== Histone-binding protein RBBP4-like N-terminal domain-containing protein (CTHT_0028490), Chaetomium thermophilum ==

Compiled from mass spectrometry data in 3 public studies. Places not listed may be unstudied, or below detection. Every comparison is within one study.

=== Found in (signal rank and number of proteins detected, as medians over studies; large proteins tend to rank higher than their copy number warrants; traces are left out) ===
  cultured cells	#1200 of 5000 (1 study)
  mycelium	#1300 of 3700 (1 study)

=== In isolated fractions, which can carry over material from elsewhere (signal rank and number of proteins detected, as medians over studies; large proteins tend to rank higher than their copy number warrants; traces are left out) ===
  cultured cells, high-molecular-weight SEC fractions	#600 of 3000 (1 study)